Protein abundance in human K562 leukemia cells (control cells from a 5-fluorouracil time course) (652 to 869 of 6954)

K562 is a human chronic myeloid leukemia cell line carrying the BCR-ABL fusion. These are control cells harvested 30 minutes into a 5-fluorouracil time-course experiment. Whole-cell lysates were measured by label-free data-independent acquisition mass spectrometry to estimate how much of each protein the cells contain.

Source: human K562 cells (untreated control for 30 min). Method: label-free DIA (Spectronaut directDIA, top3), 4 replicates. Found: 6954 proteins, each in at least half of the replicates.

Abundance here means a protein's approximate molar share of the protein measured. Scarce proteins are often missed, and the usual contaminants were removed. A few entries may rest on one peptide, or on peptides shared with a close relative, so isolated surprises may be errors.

Protein ERGIC-53 (LMAN1) [P49257]: 250 ppm; Large ribosomal subunit protein bL12m (MRPL12) [P52815]: 250 ppm; Filamin-B (FLNB) [O75369]: 250 ppm; Proteasome subunit beta type-1 (PSMB1) [P20618]: 250 ppm; Exportin-1 (XPO1) [O14980]: 250 ppm; UTP--glucose-1-phosphate uridylyltransferase (UGP2) [Q16851]: 250 ppm; Large proline-rich protein BAG6 (BAG6) [P46379]: 250 ppm; Kinesin-like protein KIF15 (KIF15) [Q9NS87]: 250 ppm; Neuroblast differentiation-associated protein AHNAK (AHNAK) [Q09666]: 240 ppm; Signal recognition particle 9 kDa protein (SRP9) [P49458]: 240 ppm; Small glutamine-rich tetratricopeptide repeat-containing protein alpha (SGTA) [O43765]: 240 ppm; Heterogeneous nuclear ribonucleoprotein A0 (HNRNPA0) [Q13151]: 240 ppm; Extended synaptotagmin-1 (ESYT1) [Q9BSJ8]: 240 ppm; LIM and SH3 domain protein 1 (LASP1) [Q14847]: 240 ppm; Cell division control protein 42 homolog (CDC42) [P60953]: 240 ppm; High mobility group protein B1 (HMGB1) [P09429]: 240 ppm; Bystin (BYSL) [Q13895]: 240 ppm; Myotrophin (MTPN) [P58546]: 240 ppm; Aladin (AAAS) [Q9NRG9]: 240 ppm; RNA-binding protein 14 (RBM14) [Q96PK6]: 240 ppm; Puromycin-sensitive aminopeptidase (NPEPPS) [P55786]: 240 ppm; Heterogeneous nuclear ribonucleoprotein H3 (HNRNPH3) [P31942]: 240 ppm; Importin-5 (IPO5) [O00410]: 240 ppm; DnaJ homolog subfamily C member 8 (DNAJC8) [O75937]: 240 ppm; Eukaryotic translation initiation factor 3 subunit J (EIF3J) [O75822]: 240 ppm.
RNA-splicing ligase RtcB homolog (RTCB) [Q9Y3I0]: 240 ppm; NADH dehydrogenase [ubiquinone] iron-sulfur protein 3, mitochondrial (NDUFS3) [O75489]: 240 ppm; Deoxyhypusine hydroxylase (DOHH) [Q9BU89]: 240 ppm; Uroporphyrinogen decarboxylase (UROD) [P06132]: 240 ppm; WD40 repeat-containing protein SMU1 (SMU1) [Q2TAY7]: 240 ppm; Coronin-1B (CORO1B) [Q9BR76]: 240 ppm; Methylosome subunit pICln (CLNS1A) [P54105]: 240 ppm; Bifunctional glutamate/proline--tRNA ligase (EPRS1) [P07814]: 240 ppm; Enoyl-CoA delta isomerase 1, mitochondrial (ECI1) [P42126]: 240 ppm; Probable ATP-dependent RNA helicase DDX46 (DDX46) [Q7L014]: 240 ppm; Cytochrome c oxidase subunit 2 (MT-CO2) [P00403]: 240 ppm; La-related protein 1 (LARP1) [Q6PKG0]: 240 ppm; Enhancer of mRNA-decapping protein 4 (EDC4) [Q6P2E9]: 230 ppm; Phosphoribosylformylglycinamidine synthase (PFAS) [O15067]: 230 ppm; Glutathione reductase, mitochondrial (GSR) [P00390]: 230 ppm; Bleomycin hydrolase (BLMH) [Q13867]: 230 ppm; Porphobilinogen deaminase (HMBS) [P08397]: 230 ppm; Annexin A11 (ANXA11) [P50995]: 230 ppm; Jupiter microtubule associated homolog 2 (JPT2) [Q9H910]: 230 ppm; Ribosome biogenesis protein BRX1 homolog (BRIX1) [Q8TDN6]: 230 ppm; dCTP pyrophosphatase 1 (DCTPP1) [Q9H773]: 230 ppm; Cytosolic non-specific dipeptidase (CNDP2) [Q96KP4]: 230 ppm; 26S proteasome non-ATPase regulatory subunit 12 (PSMD12) [O00232]: 230 ppm; Exportin-5 (XPO5) [Q9HAV4]: 230 ppm; FACT complex subunit SPT16 (SUPT16H) [Q9Y5B9]: 230 ppm.
ERO1-like protein alpha (ERO1A) [Q96HE7]: 230 ppm; RNA cytosine C(5)-methyltransferase NSUN2 (NSUN2) [Q08J23]: 230 ppm; Catalase (CAT) [P04040]: 230 ppm; Quinone oxidoreductase (CRYZ) [Q08257]: 230 ppm; Probable rRNA-processing protein EBP2 (EBNA1BP2) [Q99848]: 230 ppm; UV excision repair protein RAD23 homolog A (RAD23A) [P54725]: 230 ppm; Amino acid transporter heavy chain SLC3A2 (SLC3A2) [P08195]: 230 ppm; Splicing factor 3A subunit 1 (SF3A1) [Q15459]: 230 ppm; Pyrroline-5-carboxylate reductase 2 (PYCR2) [Q96C36]: 230 ppm; Protein SEC13 homolog (SEC13) [P55735]: 220 ppm; ATP synthase F(0) complex subunit k, mitochondrial (ATP5MK) [Q96IX5]: 220 ppm; Hexokinase-2 (HK2) [P52789]: 220 ppm; Ras-related protein Rab-10 (RAB10) [P61026]: 220 ppm; Regulator of nonsense transcripts 1 (UPF1) [Q92900]: 220 ppm; ADP-sugar pyrophosphatase (NUDT5) [Q9UKK9]: 220 ppm; Histone acetyltransferase type B catalytic subunit (HAT1) [O14929]: 220 ppm; ATP-dependent RNA helicase DHX15 (DHX15) [O43143]: 220 ppm; Amidophosphoribosyltransferase (PPAT) [Q06203]: 220 ppm; Chloride intracellular channel protein 2 (CLIC2) [O15247]: 220 ppm; Nicotinamide phosphoribosyltransferase (NAMPT) [P43490]: 220 ppm; Mitotic checkpoint protein BUB3 (BUB3) [O43684]: 220 ppm; 26S proteasome non-ATPase regulatory subunit 8 (PSMD8) [P48556]: 220 ppm; SRA stem-loop-interacting RNA-binding protein, mitochondrial (SLIRP) [Q9GZT3]: 220 ppm; Cytochrome b-c1 complex subunit 2, mitochondrial (UQCRC2) [P22695]: 220 ppm; Papilin (PAPLN) [O95428]: 220 ppm.
Serpin B9 (SERPINB9) [P50453]: 220 ppm; RNA-binding protein 25 (RBM25) [P49756]: 220 ppm; UBX domain-containing protein 1 (UBXN1) [Q04323]: 220 ppm; Proteasome subunit beta type-3 (PSMB3) [P49720]: 220 ppm; Lysosome-associated membrane glycoprotein 1 (LAMP1) [P11279]: 220 ppm; RNA-binding protein FUS (FUS) [P35637]: 220 ppm; Cold-inducible RNA-binding protein (CIRBP) [Q14011]: 220 ppm; Cullin-associated NEDD8-dissociated protein 1 (CAND1) [Q86VP6]: 220 ppm; U6 snRNA-associated Sm-like protein LSm7 (LSM7) [Q9UK45]: 220 ppm; Nucleoprotein TPR (TPR) [P12270]: 220 ppm; Dual E2 ubiquitin-conjugating enzyme/E3 ubiquitin-protein ligase BIRC6 (BIRC6) [Q9NR09]: 220 ppm; D-dopachrome decarboxylase (DDT) [P30046]: 220 ppm; Thioredoxin domain-containing protein 17 (TXNDC17) [Q9BRA2]: 220 ppm; UDP-N-acetylhexosamine pyrophosphorylase (UAP1) [Q16222]: 220 ppm; Mitochondrial 2-oxoglutarate/malate carrier protein (SLC25A11) [Q02978]: 220 ppm; Cytochrome c oxidase subunit NDUFA4 (NDUFA4) [O00483]: 220 ppm; Cytochrome c oxidase subunit 6B1 (COX6B1) [P14854]: 220 ppm; V-type proton ATPase catalytic subunit A (ATP6V1A) [P38606]: 220 ppm; Bifunctional methylenetetrahydrofolate dehydrogenase/cyclohydrolase, mitochondrial (MTHFD2) [P13995]: 210 ppm; 26S proteasome regulatory subunit 4 (PSMC1) [P62191]: 210 ppm; Nucleolar protein 56 (NOP56) [O00567]: 210 ppm; UV excision repair protein RAD23 homolog B (RAD23B) [P54727]: 210 ppm; Replication protein A 14 kDa subunit (RPA3) [P35244]: 210 ppm; AP-2 complex subunit alpha-1 (AP2A1) [O95782]: 210 ppm; BAG family molecular chaperone regulator 2 (BAG2) [O95816]: 210 ppm.
Prostaglandin E synthase 2 (PTGES2) [Q9H7Z7]: 210 ppm; Prothymosin alpha (PTMA) [P06454]: 210 ppm; Eukaryotic translation initiation factor 3 subunit G (EIF3G) [O75821]: 210 ppm; Leukotriene A-4 hydrolase (LTA4H) [P09960]: 210 ppm; NEDD8-conjugating enzyme Ubc12 (UBE2M) [P61081]: 210 ppm; Acetyl-CoA acetyltransferase, cytosolic (ACAT2) [Q9BWD1]: 210 ppm; Small nuclear ribonucleoprotein G (SNRPG) [P62308]: 210 ppm; High mobility group protein HMG-I/HMG-Y (HMGA1) [P17096]: 210 ppm; BolA-like protein 2 (BOLA2) [Q9H3K6]: 210 ppm; SUMO-activating enzyme subunit 1 (SAE1) [Q9UBE0]: 210 ppm; Nicotinate-nucleotide pyrophosphorylase [carboxylating] (QPRT) [Q15274]: 210 ppm; General vesicular transport factor p115 (USO1) [O60763]: 210 ppm; Glutamate dehydrogenase 1, mitochondrial (GLUD1) [P00367]: 210 ppm; Aldo-keto reductase family 1 member A1 (AKR1A1) [P14550]: 210 ppm; Proteasome subunit alpha type-2 (PSMA2) [P25787]: 210 ppm; Dynamin-1-like protein (DNM1L) [O00429]: 210 ppm; Sarcoplasmic/endoplasmic reticulum calcium ATPase 3 (ATP2A3) [Q93084]: 210 ppm; Prolyl 4-hydroxylase subunit alpha-1 (P4HA1) [P13674]: 210 ppm; Methionine--tRNA ligase, cytoplasmic (MARS1) [P56192]: 210 ppm; Programmed cell death protein 6 (PDCD6) [O75340]: 210 ppm; Eukaryotic translation initiation factor 5B (EIF5B) [O60841]: 210 ppm; Dynactin subunit 2 (DCTN2) [Q13561]: 200 ppm; ATP-dependent 6-phosphofructokinase, liver type (PFKL) [P17858]: 200 ppm; Eukaryotic translation initiation factor 3 subunit D (EIF3D) [O15371]: 200 ppm; Small ribosomal subunit protein uS14 (RPS29) [P62273]: 200 ppm.
Protein transport protein Sec31A (SEC31A) [O94979]: 200 ppm; Cytochrome c oxidase subunit 7A2, mitochondrial (COX7A2) [P14406]: 200 ppm; 26S proteasome regulatory subunit 10B (PSMC6) [P62333]: 200 ppm; Protein INSYN2B (INSYN2B) [A6NMK8]: 200 ppm; Ubiquitin carboxyl-terminal hydrolase 10 (USP10) [Q14694]: 200 ppm; 26S proteasome regulatory subunit 8 (PSMC5) [P62195]: 200 ppm; Dolichol-phosphate mannosyltransferase subunit 1 (DPM1) [O60762]: 200 ppm; Peptidyl-prolyl cis-trans isomerase-like 1 (PPIL1) [Q9Y3C6]: 200 ppm; Small ribosomal subunit protein mS34 (MRPS34) [P82930]: 200 ppm; ATP synthase F(0) complex subunit e, mitochondrial (ATP5ME) [P56385]: 200 ppm; NADH dehydrogenase [ubiquinone] iron-sulfur protein 8, mitochondrial (NDUFS8) [O00217]: 200 ppm; Protein canopy homolog 2 (CNPY2) [Q9Y2B0]: 200 ppm; Large ribosomal subunit protein eL29 (RPL29) [P47914]: 200 ppm; Neuronal PAS domain-containing protein 2 (NPAS2) [Q99743]: 200 ppm; ATP-dependent RNA helicase DDX18 (DDX18) [Q9NVP1]: 200 ppm; Proteasome assembly chaperone 1 (PSMG1) [O95456]: 200 ppm; Ran GTPase-activating protein 1 (RANGAP1) [P46060]: 200 ppm; 3-ketoacyl-CoA thiolase, mitochondrial (ACAA2) [P42765]: 200 ppm; SAM domain-containing protein SAMSN-1 (SAMSN1) [Q9NSI8]: 200 ppm; Replication protein A 70 kDa DNA-binding subunit (RPA1) [P27694]: 200 ppm; Gamma-aminobutyric acid receptor subunit gamma-1 (GABRG1) [Q8N1C3]: 200 ppm; Mitochondrial import receptor subunit TOM20 homolog (TOMM20) [Q15388]: 200 ppm; FACT complex subunit SSRP1 (SSRP1) [Q08945]: 200 ppm; Serine/threonine-protein phosphatase PGAM5, mitochondrial (PGAM5) [Q96HS1]: 200 ppm; Cathepsin Z (CTSZ) [Q9UBR2]: 200 ppm.
Annexin A6 (ANXA6) [P08133]: 200 ppm; Ras GTPase-activating-like protein IQGAP1 (IQGAP1) [P46940]: 200 ppm; COP9 signalosome complex subunit 4 (COPS4) [Q9BT78]: 200 ppm; GTP:AMP phosphotransferase AK3, mitochondrial (AK3) [Q9UIJ7]: 200 ppm; Fumarylacetoacetase (FAH) [P16930]: 200 ppm; Delta(14)-sterol reductase LBR (LBR) [Q14739]: 200 ppm; S-formylglutathione hydrolase (ESD) [P10768]: 200 ppm; Ribonucleoside-diphosphate reductase subunit M2 (RRM2) [P31350]: 200 ppm; SWI/SNF-related matrix-associated actin-dependent regulator of chromatin subfamily A member 5 (SMARCA5) [O60264]: 200 ppm; MICOS complex subunit MIC19 (CHCHD3) [Q9NX63]: 200 ppm; Putative nucleoside diphosphate kinase (NME2P1) [O60361]: 200 ppm; Serine/threonine-protein phosphatase 2A activator (PTPA) [Q15257]: 200 ppm; Septin-7 (SEPTIN7) [Q16181]: 200 ppm; Acyl-protein thioesterase 1 (LYPLA1) [O75608]: 200 ppm; Splicing factor 1 (SF1) [Q15637]: 200 ppm; Eukaryotic translation initiation factor 3 subunit L (EIF3L) [Q9Y262]: 200 ppm; Eukaryotic translation initiation factor 4E (EIF4E) [P06730]: 200 ppm; WD repeat-containing protein 1 (WDR1) [O75083]: 190 ppm; Phosphatidylinositol 4-kinase alpha (PI4KA) [P42356]: 190 ppm; Acyl-coenzyme A thioesterase 13 (ACOT13) [Q9NPJ3]: 190 ppm; CTP synthase 1 (CTPS1) [P17812]: 190 ppm; Adipocyte plasma membrane-associated protein (APMAP) [Q9HDC9]: 190 ppm; E3 ubiquitin-protein ligase RNF213 (RNF213) [Q63HN8]: 190 ppm; Ubiquitin carboxyl-terminal hydrolase 5 (USP5) [P45974]: 190 ppm; H/ACA ribonucleoprotein complex subunit 1 (GAR1) [Q9NY12]: 190 ppm.
N-acylneuraminate cytidylyltransferase (CMAS) [Q8NFW8]: 190 ppm; Rab GDP dissociation inhibitor alpha (GDI1) [P31150]: 190 ppm; H/ACA ribonucleoprotein complex subunit DKC1 (DKC1) [O60832]: 190 ppm; Fatty acid-binding protein 5 (FABP5) [Q01469]: 190 ppm; Signal peptide peptidase (HM13) [Q8TCT9]: 190 ppm; Isoleucine--tRNA ligase, mitochondrial (IARS2) [Q9NSE4]: 190 ppm; GTPase-activating protein and VPS9 domain-containing protein 1 (GAPVD1) [Q14C86]: 190 ppm; 6-phosphogluconolactonase (PGLS) [O95336]: 190 ppm; Trafficking protein particle complex subunit 3 (TRAPPC3) [O43617]: 190 ppm; Lysosomal Pro-X carboxypeptidase (PRCP) [P42785]: 190 ppm; Signal recognition particle subunit SRP68 (SRP68) [Q9UHB9]: 190 ppm; E3 SUMO-protein ligase RanBP2 (RANBP2) [P49792]: 190 ppm; All-trans-retinol dehydrogenase [NAD(+)] ADH7 (ADH7) [P40394]: 190 ppm; Malignant T-cell-amplified sequence 1 (MCTS1) [Q9ULC4]: 190 ppm; Developmentally-regulated GTP-binding protein 1 (DRG1) [Q9Y295]: 190 ppm; Ras-related protein Rab-6B (RAB6B) [Q9NRW1]: 190 ppm; Glycine cleavage system H protein, mitochondrial (GCSH) [P23434]: 190 ppm; Ubiquitin-like modifier-activating enzyme 6 (UBA6) [A0AVT1]: 190 ppm; Serine/threonine-protein kinase VRK1 (VRK1) [Q99986]: 190 ppm; Protein transport protein Sec61 subunit beta (SEC61B) [P60468]: 190 ppm; Glutathione synthetase (GSS) [P48637]: 190 ppm; Stromal cell-derived factor 2-like protein 1 (SDF2L1) [Q9HCN8]: 190 ppm; Lysophospholipid acyltransferase 5 (LPCAT3) [Q6P1A2]: 190 ppm; Myb-binding protein 1A (MYBBP1A) [Q9BQG0]: 190 ppm; Serine/threonine-protein kinase SMG1 (SMG1) [Q96Q15]: 190 ppm.
Prefoldin subunit 6 (PFDN6) [O15212]: 190 ppm; DnaJ homolog subfamily A member 1 (DNAJA1) [P31689]: 190 ppm; ADP/ATP translocase 3 (SLC25A6) [P12236]: 180 ppm; 26S proteasome non-ATPase regulatory subunit 2 (PSMD2) [Q13200]: 180 ppm; Sorting nexin-3 (SNX3) [O60493]: 180 ppm; Protein phosphatase 1G (PPM1G) [O15355]: 180 ppm; Mitochondrial pyruvate carrier 2 (MPC2) [O95563]: 180 ppm; Putative phospholipase B-like 2 (PLBD2) [Q8NHP8]: 180 ppm; Pyruvate dehydrogenase E1 component subunit alpha, somatic form, mitochondrial (PDHA1) [P08559]: 180 ppm; Apoptosis inhibitor 5 (API5) [Q9BZZ5]: 180 ppm; Ubiquitin carboxyl-terminal hydrolase isozyme L5 (UCHL5) [Q9Y5K5]: 180 ppm; Activator of 90 kDa heat shock protein ATPase homolog 1 (AHSA1) [O95433]: 180 ppm; Eukaryotic translation initiation factor 1A, X-chromosomal (EIF1AX) [P47813]: 180 ppm; ADP-ribosylation factor 4 (ARF4) [P18085]: 180 ppm; Polyadenylate-binding protein 2 (PABPN1) [Q86U42]: 180 ppm; Signal peptidase complex subunit 2 (SPCS2) [Q15005]: 180 ppm; Cytochrome b (MT-CYB) [P00156]: 180 ppm; N-alpha-acetyltransferase 50 (NAA50) [Q9GZZ1]: 180 ppm.